**cdc7 (Protein kinase Cdc7) in Xenopus laevis**

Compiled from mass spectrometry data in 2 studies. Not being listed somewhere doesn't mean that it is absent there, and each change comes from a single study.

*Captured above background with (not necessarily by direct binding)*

- SCAI-N antibody pull-down vs control IgG, in antibody pull-downs from Xenopus laevis egg extract: 2.3x (n=4)
- SCAI-C antibody pull-down vs control IgG, in antibody pull-downs from Xenopus laevis egg extract: 3.1x (n=4)
- DNA beads vs control, in DNA-bead pull-downs from Xenopus laevis egg extract: 3.1x (n=4)